## SFERH-2 (Ferritin) in Glycine max

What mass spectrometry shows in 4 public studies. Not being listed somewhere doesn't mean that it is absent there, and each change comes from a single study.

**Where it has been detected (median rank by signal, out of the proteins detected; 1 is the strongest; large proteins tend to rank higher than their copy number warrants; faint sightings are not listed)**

- alternative protein food: #510 of 4300 (1 study)
- seed: #680 of 3500 (1 study)
- radicle: #1100 of 3100 (1 study)
- root: #2700 of 5500 (1 study)